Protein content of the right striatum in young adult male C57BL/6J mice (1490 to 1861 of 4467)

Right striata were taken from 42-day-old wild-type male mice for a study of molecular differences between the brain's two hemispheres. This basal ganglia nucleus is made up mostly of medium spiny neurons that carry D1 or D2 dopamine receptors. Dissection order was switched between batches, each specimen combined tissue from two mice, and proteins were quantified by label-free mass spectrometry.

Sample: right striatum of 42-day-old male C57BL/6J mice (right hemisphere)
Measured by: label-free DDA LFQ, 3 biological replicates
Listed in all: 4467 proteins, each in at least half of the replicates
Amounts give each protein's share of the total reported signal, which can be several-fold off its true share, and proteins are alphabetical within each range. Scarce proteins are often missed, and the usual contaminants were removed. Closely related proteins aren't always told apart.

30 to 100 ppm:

| gene | accession | protein name |
| --- | --- | --- |
| Abcb7 | Q61102 | Iron-sulfur clusters transporter ABCB7, mitochondrial |
| Ablim1 | Q8K4G5 | Actin-binding LIM protein 1 |
| Acaa1a/Acaa1b | Q921H8 | 3-ketoacyl-CoA thiolase A, peroxisomal |
| Acadm | P45952 | Medium-chain specific acyl-CoA dehydrogenase, mitochondrial |
| Acot1 | O55137 | Acyl-coenzyme A thioesterase 1 |
| Acot11 | Q8VHQ9 | Acyl-coenzyme A thioesterase 11 |
| Acp1 | Q9D358 | Low molecular weight phosphotyrosine protein phosphatase |
| Acsl1 | P41216 | Long-chain-fatty-acid--CoA ligase 1 |
| Acss2 | Q9QXG4 | Acetyl-coenzyme A synthetase, cytoplasmic |
| Actr10 | Q9QZB7 | Actin-related protein 10 |
| Acyp1 | P56376 | Acylphosphatase-1 |
| Adprh | P54923 | ADP-ribosylhydrolase ARH1 |
| Adss1 | P28650 | Adenylosuccinate synthetase isozyme 1 |
| Afdn | Q9QZQ1 | Afadin |
| Agrn | A2ASQ1 | Agrin |
| Aimp1 | P31230 | Aminoacyl tRNA synthase complex-interacting multifunctional protein 1 |
| Aimp2 | Q8R3V2 | Aminoacyl tRNA synthase complex-interacting multifunctional protein 2 |
| Ak4 | Q9WUR9 | Adenylate kinase 4, mitochondrial |
| Akap12 | Q9WTQ5 | A-kinase anchor protein 12 |
| Alad | P10518 | Delta-aminolevulinic acid dehydratase |
| Aldh9a1 | Q9JLJ2 | 4-trimethylaminobutyraldehyde dehydrogenase |
| Ap1m1 | P35585 | AP-1 complex subunit mu-1 |
| Apeh | Q8R146 | Acylamino-acid-releasing enzyme |
| Apex1 | P28352 | DNA repair nuclease/redox regulator APEX1 |
| Arf1 | P84078 | ADP-ribosylation factor 1 |
| Arf6 | P62331 | ADP-ribosylation factor 6 |
| Arfip2 | Q8K221 | Arfaptin-2 |
| Arhgef9 | Q3UTH8 | Rho guanine nucleotide exchange factor 9 |
| Arl6ip5 | Q8R5J9 | PRA1 family protein 3 |
| Arrb1 | Q8BWG8 | Beta-arrestin-1 |
| Asah1 | Q9WV54 | Acid ceramidase |
| Atcay | Q8BHE3 | Caytaxin |
| Atp2b4 | H2BL43 | Calcium-transporting ATPase |
| Atp5mc1/Atp5mc3/Atp5mc2 | Q9CR84 | ATP synthase F(0) complex subunit C1, mitochondrial |
| Atp6ap2 | Q9CYN9 | Renin receptor |
| Atrx | Q61687 | Transcriptional regulator ATRX |
| Atxn10 | P28658 | Ataxin-10 |
| Bag5 | Q8CI32 | BAG family molecular chaperone regulator 5 |
| Banf1 | O54962 | Barrier-to-autointegration factor |
| Bcap31 | Q61335 | B-cell receptor-associated protein 31 |
| Bcat1 | P24288 | Branched-chain-amino-acid aminotransferase, cytosolic |
| Bcs1l | Q9CZP5 | Mitochondrial chaperone BCS1 |
| Blvra | Q9CY64 | Biliverdin reductase A |
| Brsk2 | G3FEZ6 | BR serine/threonine kinase 2 transcript variant 5 |
| Btf3l4 | Q9CQH7 | Transcription factor BTF3 homolog 4 |
| Cacng3 | Q9JJV5 | Voltage-dependent calcium channel gamma-3 subunit |
| Calb2 | Q08331 | Calretinin |
| Calu | O35887 | Calumenin |
| Capza1 | P47753 | F-actin-capping protein subunit alpha-1 |
| Cat | P24270 | Catalase |
| Ccar2 | Q8VDP4 | Cell cycle and apoptosis regulator protein 2 |
| Ccsap | Q8QZT2 | Centriole, cilia and spindle-associated protein |
| Cd200 | O54901 | OX-2 membrane glycoprotein |
| Cdh11 | P55288 | Cadherin-11 |
| Cdkl5 | Q3UTQ8 | Cyclin-dependent kinase-like 5 |
| Cep170 | Q6A065 | Centrosomal protein of 170 kDa |
| Chmp4b | Q9D8B3 | Charged multivesicular body protein 4b |
| Cit | P49025 | Citron Rho-interacting kinase |
| Clasp1 | J3QP81 | CLIP-associating protein 1 |
| Clint1 | Q99KN9 | Clathrin interactor 1 |
| Clip1 | D3Z3M7 | CAP-Gly domain-containing linker protein 1 |
| Clstn1 | Q9EPL2 | Calsyntenin-1 |
| Clvs1 | Q9D4C9 | Clavesin-1 |
| Cmpk2 | Q3U5Q7 | UMP-CMP kinase 2, mitochondrial |
| Coa7 | Q921H9 | Cytochrome c oxidase assembly factor 7 |
| Coasy | Q9DBL7 | Bifunctional coenzyme A synthase |
| Comt | O88587 | Catechol O-methyltransferase |
| Cops5 | O35864 | COP9 signalosome complex subunit 5 |
| Cpne1 | Q8C166 | Copine-1 |
| Crat | P47934 | Carnitine O-acetyltransferase |
| Creld1 | Q91XD7 | Protein disulfide isomerase Creld1 |
| Crtc1 | Q68ED7 | CREB-regulated transcription coactivator 1 |
| Ctnna1 | P26231 | Catenin alpha-1 |
| Cul2 | Q9D4H8 | Cullin-2 |
| Cul5 | Q9D5V5 | Cullin-5 |
| Dagla | Q6WQJ1 | Diacylglycerol lipase-alpha |
| Dbt | P53395 | Lipoamide acyltransferase component of branched-chain alpha-keto acid dehydrogenase complex, mitochondrial |
| Dcps | Q9DAR7 | m7GpppX diphosphatase |
| Dctn3 | Q9Z0Y1 | Dynactin subunit 3 |
| Ddah2 | Q99LD8 | Putative hydrolase DDAH2 |
| Ddx17 | Q501J6 | Probable ATP-dependent RNA helicase DDX17 |
| Ddx6 | P54823 | Probable ATP-dependent RNA helicase DDX6 |
| Dhrs1 | Q99L04 | Dehydrogenase/reductase SDR family member 1 |
| Dhx15 | O35286 | ATP-dependent RNA helicase DHX15 |
| Dip2b | Q3UH60 | Disco-interacting protein 2 homolog B |
| Dnaja3 | Q99M87 | DnaJ homolog subfamily A member 3, mitochondrial |
| Dtna | Q9D2N4 | Dystrobrevin alpha |
| Eci1 | P42125 | Enoyl-CoA delta isomerase 1, mitochondrial |
| Efr3b | Q6ZQ18 | Protein EFR3 homolog B |
| Eftud2 | O08810 | 116 kDa U5 small nuclear ribonucleoprotein component |
| Eif2s1 | Q6ZWX6 | Eukaryotic translation initiation factor 2 subunit 1 |
| Eif2s2 | Q99L45 | Eukaryotic translation initiation factor 2 subunit 2 |
| Eif2s3x | Q9Z0N1 | Eukaryotic translation initiation factor 2 subunit 3, X-linked |
| Eif3b | Q8JZQ9 | Eukaryotic translation initiation factor 3 subunit B |
| Eif3c | Q8R1B4 | Eukaryotic translation initiation factor 3 subunit C |
| Eif3f | Q9DCH4 | Eukaryotic translation initiation factor 3 subunit F |
| Eif3i | Q9QZD9 | Eukaryotic translation initiation factor 3 subunit I |
| Eif5 | P59325 | Eukaryotic translation initiation factor 5 |
| Eipr1 | Q8K0G5 | EARP and GARP complex-interacting protein 1 |
| Epdr1 | Q99M71 | Mammalian ependymin-related protein 1 |
| Ephx1 | Q9D379 | Epoxide hydrolase 1 |
| Erh | P84089 | Enhancer of rudimentary homolog |
| Erp29 | P57759 | Endoplasmic reticulum resident protein 29 |
| Erp44 | Q9D1Q6 | Endoplasmic reticulum resident protein 44 |
| Ethe1 | Q9DCM0 | Persulfide dioxygenase ETHE1, mitochondrial |
| Exoc4 | O35382 | Exocyst complex component 4 |
| Exoc7 | O35250 | Exocyst complex component 7 |
| Fam131b | Q3TY60 | Protein FAM131B |
| Fam136a | Q9CR98 | Protein FAM136A |
| Farp1 | F8VPU2 | FERM, ARHGEF and pleckstrin domain-containing protein 1 |
| Farsb | Q9WUA2 | Phenylalanine--tRNA ligase beta subunit |
| Fbxo41 | Q6NS60 | F-box only protein 41 |
| Fermt2 | Q8CIB5 | Fermitin family homolog 2 |
| Fis1 | Q9CQ92 | Mitochondrial fission 1 protein |
| Fkbp8 | O35465 | Peptidyl-prolyl cis-trans isomerase FKBP8 |
| Flna | Q8BTM8 | Filamin-A |
| Flot1 | O08917 | Flotillin-1 |
| Fnbp1l | Q8K012 | Formin-binding protein 1-like |
| Fry | E9Q8I9 | Protein furry homolog |
| Gja1 | P23242 | Gap junction alpha-1 protein |
| Gk | Q64516 | Glycerol kinase |
| Glg1 | Q61543 | Golgi apparatus protein 1 |
| Glrx5 | Q80Y14 | Glutaredoxin-related protein 5, mitochondrial |
| Gm11639 | A0A1D5RLM8 | Predicted gene 11639 |
| Gmpr | Q9DCZ1 | GMP reductase 1 |
| Gna13 | P27601 | Guanine nucleotide-binding protein subunit alpha-13 |
| Gnas | P63094 | Guanine nucleotide-binding protein G(s) subunit alpha isoforms short |
| Gng4 | P50153 | Guanine nucleotide-binding protein G(I)/G(S)/G(O) subunit gamma-4 |
| Gpx4 | O70325 | Phospholipid hydroperoxide glutathione peroxidase GPX4 |
| Gria1 | Q7TNB5 | Gria1 protein |
| Grin1 | P35438 | Glutamate receptor ionotropic, NMDA 1 |
| Gss | P51855 | Glutathione synthetase |
| Gsta4 | P24472 | Glutathione S-transferase A4 |
| H2az2/H2az1 | Q3THW5 | Histone H2A.V |
| Hars1 | Q61035 | Histidine--tRNA ligase, cytoplasmic |
| Hint2 | Q9D0S9 | Adenosine 5'-monophosphoramidase HINT2 |
| Hnrnpf | Q9Z2X1 | Heterogeneous nuclear ribonucleoprotein F |
| Hnrnpul1 | Q8VDM6 | Heterogeneous nuclear ribonucleoprotein U-like protein 1 |
| Hook3 | Q8BUK6 | Protein Hook homolog 3 |
| Hsbp1 | Q9CQZ1 | Heat shock factor-binding protein 1 |
| Hsd17b12 | O70503 | Very-long-chain 3-oxoacyl-CoA reductase |
| Hspg2 | Q05793 | Basement membrane-specific heparan sulfate proteoglycan core protein |
| Hycc2 | Q8C729 | Hyccin 2 |
| Iars1 | Q8BU30 | Isoleucine--tRNA ligase, cytoplasmic |
| Ide | Q9JHR7 | Insulin-degrading enzyme |
| Idi1 | P58044 | Isopentenyl-diphosphate Delta-isomerase 1 |
| Impact | O55091 | Protein IMPACT |
| Inpp1 | P49442 | Inositol polyphosphate 1-phosphatase |
| Kcna4 | Q61423 | Potassium voltage-gated channel subfamily A member 4 |
| Kctd16 | Q5DTY9 | BTB/POZ domain-containing protein KCTD16 |
| Kpna4 | O35343 | Importin subunit alpha-3 |
| Kpna6 | O35345 | Importin subunit alpha-7 |
| Lamc1 | P02468 | Laminin subunit gamma-1 |
| Lars1 | Q8BMJ2 | Leucine--tRNA ligase, cytoplasmic |
| Lcp1 | Q61233 | Plastin-2 |
| Lhpp | Q9D7I5 | Phospholysine phosphohistidine inorganic pyrophosphate phosphatase |
| Llgl1 | Q80Y17 | Lethal(2) giant larvae protein homolog 1 |
| Lmna | P48678 | Prelamin-A/C |
| Lmnb2 | P21619 | Lamin-B2 |
| Lrpap1 | P55302 | Alpha-2-macroglobulin receptor-associated protein |
| Lrrc57 | Q9D1G5 | Leucine-rich repeat-containing protein 57 |
| Lrrc59 | Q922Q8 | Leucine-rich repeat-containing protein 59 |
| Lxn | P70202 | Latexin |
| Macroh2a2 | Q8CCK0 | Core histone macro-H2A.2 |
| Map1s | Q8C052 | Microtubule-associated protein 1S |
| Map6d1 | Q14BB9 | MAP6 domain-containing protein 1 |
| Map7d2 | A2AG50 | MAP7 domain-containing protein 2 |
| Mark1 | Q8VHJ5 | Serine/threonine-protein kinase MARK1 |
| Mars1 | Q68FL6 | Methionine--tRNA ligase, cytoplasmic |
| Mccc2 | Q3ULD5 | Methylcrotonoyl-CoA carboxylase beta chain, mitochondrial |
| Mcts1 | Q9DB27 | Malignant T-cell-amplified sequence 1 |
| Mob4 | Q6PEB6 | MOB-like protein phocein |
| Mobp | Q9D2P8 | Myelin-associated oligodendrocyte basic protein |
| Mrpl12 | Q9DB15 | Large ribosomal subunit protein bL12m |
| Mrtfb | P59759 | Myocardin-related transcription factor B |
| Mtch1 | Q791T5 | Mitochondrial carrier homolog 1 |
| Mtdh | Q80WJ7 | Protein LYRIC |
| Mtfr1l | Q9CWE0 | Mitochondrial fission regulator 1-like |
| Mtx3 | D3YTP3 | Metaxin 3 |
| Myh14 | Q6URW6 | Myosin-14 |
| Naca | P70670 | Nascent polypeptide-associated complex subunit alpha, muscle-specific form |
| Nae1 | Q8VBW6 | NEDD8-activating enzyme E1 regulatory subunit |
| Nans | Q99J77 | N-acetylneuraminate-9-phosphate synthase |
| Nckipsd | Q9ESJ4 | NCK-interacting protein with SH3 domain |
| Ndufb6 | Q3UIU2 | NADH dehydrogenase [ubiquinone] 1 beta subcomplex subunit 6 |
| Nedd4 | P46935 | E3 ubiquitin-protein ligase NEDD4 |
| Nif3l1 | Q9EQ80 | NIF3-like protein 1 |
| Nit1 | Q8VDK1 | Deaminated glutathione amidase |
| Nln | Q91YP2 | Neurolysin, mitochondrial |
| Nmral1 | Q8K2T1 | NmrA-like family domain-containing protein 1 |
| Nol3 | Q9D1X0 | Nucleolar protein 3 |
| Nomo1 | Q6GQT9 | BOS complex subunit NOMO1 |
| Nova2 | A0A1W2P872 | RNA-binding protein Nova-2 |
| Nploc4 | P60670 | Nuclear protein localization protein 4 homolog |
| Nt5dc3 | Q3UHB1 | 5'-nucleotidase domain-containing protein 3 |
| Nt5e | Q61503 | 5'-nucleotidase |
| Nudt2 | P56380 | Bis(5'-nucleosyl)-tetraphosphatase [asymmetrical] |
| Numbl | O08919 | Numb-like protein |
| Olfm1 | O88998 | Noelin |
| Opa3 | Q505D7 | Optic atrophy 3 protein homolog |
| Osbp | Q3B7Z2 | Oxysterol-binding protein 1 |
| Oscp1 | Q8BHW2 | Protein OSCP1 |
| Pa2g4 | P50580 | Proliferation-associated protein 2G4 |
| Pacsin2 | Q9WVE8 | Protein kinase C and casein kinase substrate in neurons protein 2 |
| Pak3 | Q61036 | Serine/threonine-protein kinase PAK 3 |
| Pcdhgc5 | Q91XW9 | MCG133388, isoform CRA_f |
| Pdap1 | Q3UHX2 | 28 kDa heat- and acid-stable phosphoprotein |
| Pde1a | Q61481 | Dual specificity calcium/calmodulin-dependent 3',5'-cyclic nucleotide phosphodiesterase 1A |
| Pdk2 | Q9JK42 | [Pyruvate dehydrogenase (acetyl-transferring)] kinase isozyme 2, mitochondrial |
| Pdk3 | Q922H2 | [Pyruvate dehydrogenase (acetyl-transferring)] kinase isozyme 3, mitochondrial |
| Pdp1 | Q3UV70 | [Pyruvate dehydrogenase [acetyl-transferring]]-phosphatase 1, mitochondrial |
| Pdpk1 | Q9Z2A0 | 3-phosphoinositide-dependent protein kinase 1 |
| Pef1 | Q8BFY6 | Peflin |
| Pex5l | F8SLP8 | Peroxin 2, isoform CRA_d |
| Pfas | Q5SUR0 | Phosphoribosylformylglycinamidine synthase |
| Pfdn5 | Q9WU28 | Prefoldin subunit 5 |
| Pgrmc2 | Q80UU9 | Membrane-associated progesterone receptor component 2 |
| Pitpnm1 | O35954 | Membrane-associated phosphatidylinositol transfer protein 1 |
| Pkp4 | Q68FH0 | Plakophilin-4 |
| Plaa | P27612 | Phospholipase A-2-activating protein |
| Plcl1 | Q3USB7 | Inactive phospholipase C-like protein 1 |
| Plin3 | Q9DBG5 | Perilipin-3 |
| Plxna2 | P70207 | Plexin-A2 |
| Plxnb1 | Q8CJH3 | Plexin-B1 |
| Pmm1 | O35621 | Phosphomannomutase 1 |
| Pnpo | Q91XF0 | Pyridoxine-5'-phosphate oxidase |
| Ppm1e | Q80TL0 | Protein phosphatase 1E |
| Ppp1r12a | Q9DBR7 | Protein phosphatase 1 regulatory subunit 12A |
| Ppp1r21 | Q3TDD9 | Protein phosphatase 1 regulatory subunit 21 |
| Ppp2r5c | Q60996 | Serine/threonine-protein phosphatase 2A 56 kDa regulatory subunit gamma isoform |
| Ppp6r2 | Q8R3Q2 | Serine/threonine-protein phosphatase 6 regulatory subunit 2 |
| Ppt1 | O88531 | Palmitoyl-protein thioesterase 1 |
| Pptc7 | Q6NVE9 | Protein phosphatase PTC7 homolog |
| Prepl | Q8C167 | Prolyl endopeptidase-like |
| Prkar1a | Q9DBC7 | cAMP-dependent protein kinase type I-alpha regulatory subunit |
| Prodh | Q9WU79 | Proline dehydrogenase 1, mitochondrial |
| Prune1 | Q8BIW1 | Exopolyphosphatase PRUNE1 |
| Psd | Q5DTT2 | PH and SEC7 domain-containing protein 1 |
| Psmd12 | Q9D8W5 | 26S proteasome non-ATPase regulatory subunit 12 |
| Psmd5 | Q8BJY1 | 26S proteasome non-ATPase regulatory subunit 5 |
| Psmd6 | Q99JI4 | 26S proteasome non-ATPase regulatory subunit 6 |
| Ptges2 | Q8BWM0 | Prostaglandin E synthase 2 |
| Ptpn23 | Q6PB44 | Tyrosine-protein phosphatase non-receptor type 23 |
| Ptrhd1 | D3Z4S3 | Putative peptidyl-tRNA hydrolase PTRHD1 |
| Pvalb | P32848 | Parvalbumin alpha |
| Pygm | Q9WUB3 | Glycogen phosphorylase, muscle form |
| Pzp | Q61838 | Pregnancy zone protein |
| Rab18 | P35293 | Ras-related protein Rab-18 |
| Rab21 | P35282 | Ras-related protein Rab-21 |
| Ralgapb | Q8BQZ4 | Ral GTPase-activating protein subunit beta |
| Rangap1 | P46061 | Ran GTPase-activating protein 1 |
| Rars1 | Q9D0I9 | Arginine--tRNA ligase, cytoplasmic |
| Rbbp9 | O88851 | Serine hydrolase RBBP9 |
| Rbm14 | Q8C2Q3 | RNA-binding protein 14 |
| Rcn1 | Q05186 | Reticulocalbin-1 |
| Reep2 | Q8VCD6 | Receptor expression-enhancing protein 2 |
| Rgs14 | P97492 | Regulator of G-protein signaling 14 |
| Rgs20 | Q9QZB1 | Regulator of G-protein signaling 20 |
| Rgs8 | Q8BXT1 | Regulator of G-protein signaling 8 |
| Rimbp2 | Q80U40 | RIMS-binding protein 2 |
| Rin1 | Q921Q7 | Ras and Rab interactor 1 |
| Rmdn3 | Q3UJU9 | Regulator of microtubule dynamics protein 3 |
| Rogdi | Q3TDK6 | Protein rogdi homolog |
| Rpl11 | Q9CXW4 | Large ribosomal subunit protein uL5 |
| Rpl27a | P14115 | Large ribosomal subunit protein uL15 |
| Rpl28 | P41105 | Large ribosomal subunit protein eL28 |
| Rpl31 | P62900 | Large ribosomal subunit protein eL31 |
| Rpl9 | P51410 | Large ribosomal subunit protein uL6 |
| Rps16 | P14131 | Small ribosomal subunit protein uS9 |
| Rps20 | P60867 | Small ribosomal subunit protein uS10 |
| Rps6ka5 | Q8C050 | Ribosomal protein S6 kinase alpha-5 |
| Rps8 | P62242 | Small ribosomal subunit protein eS8 |
| Rps9 | Q6ZWN5 | Small ribosomal subunit protein uS4 |
| Rsu1 | Q01730 | Ras suppressor protein 1 |
| Ruvbl1 | P60122 | RuvB-like 1 |
| Sacm1l | Q9EP69 | Phosphatidylinositol-3-phosphatase SAC1 |
| Sae1 | Q9R1T2 | SUMO-activating enzyme subunit 1 |
| Safb | D3YXK2 | Scaffold attachment factor B1 |
| Sar1b | Q9CQC9 | Small COPII coat GTPase SAR1B |
| Scamp3 | O35609 | Secretory carrier-associated membrane protein 3 |
| Scp2 | P32020 | Sterol carrier protein 2 |
| Sec13 | Q9D1M0 | Protein SEC13 homolog |
| Sec14l2 | Q99J08 | SEC14-like protein 2 |
| Serpina1c | Q00896 | Alpha-1-antitrypsin 1-3 |
| Serpina3k | P07759 | Serine protease inhibitor A3K |
| Serpinb1a | Q9D154 | Leukocyte elastase inhibitor A |
| Sez6l2 | Q4V9Z5 | Seizure 6-like protein 2 |
| Sf3b2 | Q3UJB0 | Splicing factor 3B subunit 2 |
| Sf3b3 | Q921M3 | Splicing factor 3B subunit 3 |
| Sgtb | Q8VD33 | Small glutamine-rich tetratricopeptide repeat-containing protein beta |
| Sh2d5 | Q8JZW5 | SH2 domain-containing protein 5 |
| Sh3bgrl | Q9JJU8 | Adapter Sh3bgrl |
| Sh3glb1 | Q9JK48 | Endophilin-B1 |
| Shisa7 | Q8C3Q5 | Protein shisa-7 |
| Shroom2 | A2ALU4 | Protein Shroom2 |
| Skt | A2AQ25 | Sickle tail protein |
| Slc17a6 | Q8BLE7 | Vesicular glutamate transporter 2 |
| Slc25a23 | Q6GQS1 | Mitochondrial adenyl nucleotide antiporter SLC25A23 |
| Slc25a25 | A2ASZ8 | Mitochondrial adenyl nucleotide antiporter SLC25A25 |
| Slc25a46 | Q9CQS4 | Mitochondrial outer membrane protein SLC25A46 |
| Slc30a3 | P97441 | Probable proton-coupled zinc antiporter SLC30A3 |
| Slc44a1 | Q6X893 | Choline transporter-like protein 1 |
| Slc6a17 | Q8BJI1 | Sodium-dependent neutral amino acid transporter SLC6A17 |
| Slc8a1 | P70414 | Sodium/calcium exchanger 1 |
| Slirp | Q9D8T7 | SRA stem-loop-interacting RNA-binding protein, mitochondrial |
| Slmap | Q3URD3 | Sarcolemmal membrane-associated protein |
| Sms | P97355 | Spermine synthase |
| Snrnp70 | Q62376 | U1 small nuclear ribonucleoprotein 70 kDa |
| Snx2 | Q9CWK8 | Sorting nexin-2 |
| Snx27 | Q3UHD6 | Sorting nexin-27 |
| Snx3 | O70492 | Sorting nexin-3 |
| Spag9 | Q58A65 | C-Jun-amino-terminal kinase-interacting protein 4 |
| Sparcl1 | P70663 | SPARC-like protein 1 |
| Spata2l | Q8BNN1 | Spermatogenesis-associated protein 2-like protein |
| Srsf7 | Q8BL97 | Serine/arginine-rich splicing factor 7 |
| Stim1 | P70302 | Stromal interaction molecule 1 |
| Stk32c | Q8QZV4 | Serine/threonine-protein kinase 32C |
| Strip2 | Q8C9H6 | Striatin-interacting proteins 2 |
| Stxbp5 | Q8K400 | Syntaxin-binding protein 5 |
| Stxbp5l | Q5DQR4 | Syntaxin-binding protein 5-like |
| Sub1 | P11031 | Activated RNA polymerase II transcriptional coactivator p15 |
| Sv2c | Q69ZS6 | Synaptic vesicle glycoprotein 2C |
| Syn3 | Q8JZP2 | Synapsin-3 |
| Syngr3 | Q8R191 | Synaptogyrin-3 |
| Syt3 | O35681 | Synaptotagmin-3 |
| Tanc2 | A2A690 | Protein TANC2 |
| Taok1 | Q5F2E8 | Serine/threonine-protein kinase TAO1 |
| Tars1 | Q9D0R2 | Threonine--tRNA ligase 1, cytoplasmic |
| Tars3 | Q8BLY2 | Threonine--tRNA ligase 2, cytoplasmic |
| Tbc1d24 | Q3UUG6 | TBC1 domain family member 24 |
| Tbcb | Q9D1E6 | Tubulin-folding cofactor B |
| Tecr | Q9CY27 | Very-long-chain enoyl-CoA reductase |
| Thnsl1 | Q8BH55 | Threonine synthase-like 1 |
| Thsd7a | Q69ZU6 | Thrombospondin type-1 domain-containing protein 7A |
| Tiam2 | Q6ZPF3 | Rho guanine nucleotide exchange factor TIAM2 |
| Timm10 | P62073 | Mitochondrial import inner membrane translocase subunit Tim10 |
| Timm29 | Q8BGX2 | Mitochondrial import inner membrane translocase subunit Tim29 |
| Timm8a1 | Q9WVA2 | Mitochondrial import inner membrane translocase subunit Tim8 A |
| Tmem132b | F7BAB2 | Transmembrane protein 132B |
| Tmx2 | Q9D710 | Thioredoxin-related transmembrane protein 2 |
| Tomm20 | Q9DCC8 | Mitochondrial import receptor subunit TOM20 homolog |
| Tpd52l2 | Q9CYZ2 | Tumor protein D54 |
| Tpr | F6ZDS4 | Nucleoprotein TPR |
| Trnt1 | Q8K1J6 | CCA tRNA nucleotidyltransferase 1, mitochondrial |
| Tsc2 | Q61037 | Tuberin |
| Tspan7 | Q62283 | Tetraspanin-7 |
| Ttll12 | Q3UDE2 | Tubulin--tyrosine ligase-like protein 12 |
| Tubg1 | P83887 | Tubulin gamma-1 chain |
| Twf1 | Q91YR1 | Twinfilin-1 |
| Txn2 | P97493 | Thioredoxin, mitochondrial |
| Txndc17 | Q9CQM5 | Thioredoxin domain-containing protein 17 |
| Txndc5 | Q91W90 | Thioredoxin domain-containing protein 5 |
| Txnrd2 | Q9JLT4 | Thioredoxin reductase 2, mitochondrial |
| Uba3 | Q8C878 | NEDD8-activating enzyme E1 catalytic subunit |
| Ubap2l | Q80X50 | Ubiquitin-associated protein 2-like |
| Ube3a | O08759 | Ubiquitin-protein ligase E3A |
| Ufm1 | P61961 | Ubiquitin-fold modifier 1 |
| Upf1 | Q9EPU0 | Regulator of nonsense transcripts 1 |
| Vps13c | Q8BX70 | Intermembrane lipid transfer protein VPS13C |
| Vps26b | Q8C0E2 | Vacuolar protein sorting-associated protein 26B |
| Vps45 | P97390 | Vacuolar protein sorting-associated protein 45 |
| Vps51 | Q3UVL4 | Vacuolar protein sorting-associated protein 51 homolog |
| Vps52 | Q8C754 | Vacuolar protein sorting-associated protein 52 homolog |
| Wasf3 | Q8VHI6 | Actin-binding protein WASF3 |
| Wbp2 | P97765 | WW domain-binding protein 2 |
| Wdr13 | Q91V09 | WD repeat-containing protein 13 |
| Wfs1 | P56695 | Wolframin |
| Wipf3 | P0C7L0 | WAS/WASL-interacting protein family member 3 |
| Wipi2 | Q80W47 | WD repeat domain phosphoinositide-interacting protein 2 |
| Wnk2 | Q3UH66 | Serine/threonine-protein kinase WNK2 |
| Wwc2 | Q6NXJ0 | Protein WWC2 |
| Xpo7 | Q9EPK7 | Exportin-7 |